**Pseudomonas aeruginosa Type VI secretion system lipoprotein TssJ (PA0080) [Q9I752]**

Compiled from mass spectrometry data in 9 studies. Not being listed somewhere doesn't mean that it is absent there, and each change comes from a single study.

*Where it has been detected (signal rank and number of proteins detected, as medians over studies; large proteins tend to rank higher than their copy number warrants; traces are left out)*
cultured cells (Pseudomonas aeruginosa with Pseudomonas phage WCHPA-P1); rank 1400 of 3400 (1 study)
cultured cells; rank 1600 of 3500 (6 studies, 1200 to 2600)
cultured cells (Pseudomonas aeruginosa with Pseudomonas phage phiKZ); rank 1800 of 3000 (2 studies, 1800 to 1900)
intracellular in epithelial cells (Pseudomonas aeruginosa with Homo sapiens); rank 2800 of 4200 (1 study)

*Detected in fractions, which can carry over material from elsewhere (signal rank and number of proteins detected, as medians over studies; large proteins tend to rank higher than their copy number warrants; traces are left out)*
cultured cells, membranes; rank 86 of 430 (1 study)
cultured cells, extracellular vesicles; rank 290 of 1200 (1 study)

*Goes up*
carbenicillin (4 h) vs untreated 4 h control — Pseudomonas aeruginosa clinical isolate LESB58 grown in cation-adjusted Mueller-Hinton broth — 12-fold (n=4)
carbenicillin (4 h) vs untreated 4 h control — Pseudomonas aeruginosa clinical isolate LESlike1 grown in cation-adjusted Mueller-Hinton broth — 26-fold (n=4)

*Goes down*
hydrogen peroxide (2 h) vs untreated 2 h control — Pseudomonas aeruginosa clinical isolate LESB58 grown in cation-adjusted Mueller-Hinton broth — 3.6-fold (n=4)